**NP_001384565.1 phenylalanine--tRNA ligase alpha subunit in Gallus gallus**

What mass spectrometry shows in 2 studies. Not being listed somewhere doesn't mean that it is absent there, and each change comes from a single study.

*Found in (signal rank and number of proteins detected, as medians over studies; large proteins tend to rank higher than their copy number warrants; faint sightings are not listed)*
- egg tooth — rank 490 of 1400 (1 study)
- upper beak epithelium — rank 510 of 1500 (1 study)
- DF-1 cells (Gallus gallus with Infectious bursal disease virus) — rank 850 of 2900 (1 study)
- DF-1 cells — rank 840 of 2800 (1 study)